**Klhl25 (Kelch-like protein 25), Mus musculus**

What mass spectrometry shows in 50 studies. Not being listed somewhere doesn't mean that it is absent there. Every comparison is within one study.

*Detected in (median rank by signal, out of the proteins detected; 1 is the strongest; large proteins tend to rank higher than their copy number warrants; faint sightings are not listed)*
reticulocytes: no. 740 of 2500 (1 study)
lens fiber cells: no. 1500 of 2400 (1 study)
tenocytes: no. 2900 of 6200 (1 study)
natural killer cells: no. 2700 of 4600 (2 studies, 2400 to 2900)
activated CD4+ T cells: no. 2900 of 4800 (1 study)
naive CD4+ T cells: no. 2900 of 4500 (1 study)
neocortex: no. 3100 of 5100 (1 study)
γδT17 cells: no. 3500 of 6100 (1 study)
liver: no. 3700 of 6500 (11 studies, middle half 3200 to 5000)
Th2 cells: no. 4000 of 7200 (2 studies, 3500 to 4600)
embryo head: no. 4100 of 7400 (1 study)
T cells: no. 4200 of 7400 (1 study)
cytotoxic T cells: no. 3900 of 6700 (4 studies, 3100 to 4400)
neural progenitor cells: no. 3900 of 6300 (1 study)
microglia: no. 4300 of 7400 (1 study)
CD8+ T cells: no. 4200 of 6900 (4 studies, 3400 to 5000)
bone marrow-derived macrophages: no. 4500 of 7800 (1 study)
anterior presomitic mesoderm: no. 4500 of 7800 (1 study)
spinal cord macrophages: no. 4700 of 8400 (1 study)
cultured microglia: no. 4400 of 7000 (1 study)
cortical neurons: no. 4600 of 6900 (1 study)
B cells: no. 4900 of 7500 (1 study)
ML-1 cells: no. 4900 of 7100 (1 study)
glomeruli: no. 5800 of 9700 (1 study)
somites: no. 5200 of 7500 (1 study)
posterior presomitic mesoderm: no. 5200 of 7400 (1 study)
IMG microglial cells: no. 5400 of 7800 (2 studies, 5100 to 5600)

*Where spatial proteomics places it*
cytoplasm: liver

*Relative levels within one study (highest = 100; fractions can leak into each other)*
fractions of neural stem cells: cytosol 100, whole 73, nucleus 44

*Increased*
primary B cells from mouse lymph nodes; activated vs naive: quantified only in Activated control (n=3)
B cells purified from lymph nodes of adult C57BL/6 mice; anti-CD40 + IL-4 (40 h) vs naive: quantified only in CD40 + IL-4 (n=3)
B cells purified from lymph nodes of adult C57BL/6 mice; anti-IgM (40 h) vs naive: quantified only in IgM (n=3)
B cells purified from lymph nodes of adult C57BL/6 mice; anti-IgM + anti-CD40 (40 h) vs naive: quantified only in IgM + CD40 (n=3)
B cells purified from lymph nodes of adult C57BL/6 mice; anti-IgM + anti-CD40 + IL-4 (40 h) vs naive: quantified only in IgM + CD40 + IL-4 (n=3)
B cells purified from lymph nodes of adult C57BL/6 mice; anti-IgM + IL-4 (40 h) vs naive: quantified only in IgM + IL-4 (n=3)
mouse CD8 T cells activated and expanded in culture for 8 days; Dot1l knockout vs wild type: 1.5× (n=4)
decellularized extracellular matrix of colon from mice; DSS colitis day 10 vs healthy: 1.8× (n=5)
allograft tumors of mouse melanoma cells grown in C57BL/6 mice; Ndufs4 knockout vs non-targeting control: 1.4× (n=4)
sorted male germ cells from mouse testis; early pachytene vs zygotene spermatocytes: quantified only in Early pachytene (n=3)

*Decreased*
splenic follicular B cells from mice, sorted and activated in culture with anti-IgM and IL-4 for 24 h; Myc knockout vs control: 2× (n=3)
primary B cells from mouse lymph nodes; MYCi361 vs untreated, both activated: 2.6× (n=3)
primary CD4+ T cells from mice transduced with an empty vector; CD3/CD28 activation for 48 h vs non-stimulated, empty vector: 1.5× (n=4)
in vitro activated cytotoxic T lymphocytes from mouse, maintained in IL-2; Usp30 knockout vs wild type, IL-2 maintained: 1.9× (n=4)
in vitro activated cytotoxic T lymphocytes from mouse, maintained in IL-2; Usp30 knockout vs wild type, both restimulated with anti-CD3 for 4.5 h: 1.6× (n=4)
in vitro activated cytotoxic T lymphocytes from mouse, maintained in IL-2; Usp30 knockout vs wild type, both restimulated with anti-CD3 for 4.5 h plus cycloheximide: 2× (n=4)
mouse EPP2 pancreatic cancer cells with doxycycline-induced Cas9; Ctu1 knockout vs control, both with 50 nM rapamycin: 1.9× (n=5)
mouse EPP2 pancreatic cancer cells with doxycycline-induced Cas9; 50 nM rapamycin (40 h) vs DMSO in Ctu1 knockout cells: 1.8× (n=5)
mouse Hepa1-6 hepatoma cells; 6-AN/Cys@ZIF-8 (24 h) vs untreated: 2.3× (n=4)
sorted blood reticulocytes of mice; Ypel5 conditional knockout vs wild type: 1.4× (n=3)
sorted blood reticulocytes of mice; Ube2h conditional knockout (Vav1-Cre) vs wild type: 1.5× (n=3)
sorted blood reticulocytes of mice; Maea conditional knockout (Vav1-Cre) vs wild type: 1.5× (n=2)

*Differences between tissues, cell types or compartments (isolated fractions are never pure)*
mouse neural stem cells; nucleus vs cytosol: 2× lower (n=4)